Title: YBR053C, Uncharacterized protein YBR053C in Saccharomyces cerevisiae [P38235]

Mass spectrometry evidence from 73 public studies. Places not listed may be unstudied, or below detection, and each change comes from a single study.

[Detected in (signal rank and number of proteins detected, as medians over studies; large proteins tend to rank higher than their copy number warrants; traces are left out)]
• colonies  rank 820 of 2500 (1 study)
• meiotic cells  rank 1000 of 2600 (1 study)
• cultured cells  rank 1200 of 3200 (69 studies, middle half 760 to 1500)

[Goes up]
• whi2 deletion vs wild type — Saccharomyces cerevisiae P1 strain colonies grown 4 days on GMA medium — 1.5-fold (n=3)
• psr1 psr2 double deletion vs wild type — Saccharomyces cerevisiae P1 strain colonies grown 4 days on GMA medium — 1.6-fold (n=3)
• tunicamycin (4 h) vs untreated — wild-type Saccharomyces cerevisiae cells grown in SCD medium — 3-fold (n=4)
• rpn4 deletion vs wild type, both untreated — wild-type Saccharomyces cerevisiae cells grown in SCD medium — 1.6-fold (n=4)
• tunicamycin (4 h) vs untreated, in rpn4 deletion cells — wild-type Saccharomyces cerevisiae cells grown in SCD medium — 1.6-fold (n=4)
• 37 °C for 30 min vs 25 °C — soluble fraction of Saccharomyces cerevisiae cultures — 1.9-fold (n=6)
• 42 °C for 30 min vs 25 °C — soluble fraction of Saccharomyces cerevisiae cultures — 1.6-fold (n=6)
• 46 °C for 30 min vs 25 °C — soluble fraction of Saccharomyces cerevisiae cultures — 4-fold (n=3)
• nitrogen limitation (C/N 30) vs carbon limitation — Saccharomyces cerevisiae chemostat cultures at dilution rate 0.2 per hour — 1.6-fold (n=2)
• nitrogen limitation (C/N 50) vs carbon limitation — Saccharomyces cerevisiae chemostat cultures at dilution rate 0.2 per hour — 2.2-fold (n=2)
• nitrogen limitation (C/N 115) vs carbon limitation — Saccharomyces cerevisiae chemostat cultures at dilution rate 0.2 per hour — 2.4-fold (n=2)
• ups1Δ vs wild type — Saccharomyces cerevisiae cells grown in synthetic complete glucose medium — 2.3-fold (n=4)
• 37 °C for 60 min vs 25 °C, Hsf1-depleted Msn2/4-deleted cells — Saccharomyces cerevisiae cells — quantified only in Mutant pellet 37C (n=3)
• Hsf1 depletion with Msn2/Msn4 deletion vs wild type, at 37 °C for 60 min — Saccharomyces cerevisiae cells — 5-fold (n=3)
• 2 h glycerol at 37°C vs glucose, wild type — Saccharomyces cerevisiae BY4741 cells — 1.6-fold (n=4)
• desiccated and rehydrated soluble fraction vs total lysate — clarified lysate of Saccharomyces cerevisiae BY4742 cells from log-phase culture — 2-fold (n=3)
• 8 mM DTT (2 h) vs untreated — whole-cell homogenate of Saccharomyces cerevisiae (strain SSY122) cells grown in SCD medium — 2.3-fold (n=3)
• 2 ug/ml tunicamycin (3 h) vs untreated — whole-cell homogenate of Saccharomyces cerevisiae (strain SSY122) cells grown in SCD medium — 2.4-fold (n=3)
• prior heat shock vs no heat shock, 1 h glucose starvation — haploid Saccharomyces cerevisiae cells grown in SCD medium — 2.8-fold (n=4)
• prior heat shock vs no heat shock, 1 h glucose starvation with antimycin A — haploid Saccharomyces cerevisiae cells grown in SCD medium — 2.2-fold (n=4)

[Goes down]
• 2 h recovery vs YPE growth, wild type — Saccharomyces cerevisiae cells — 1.7-fold (n=3)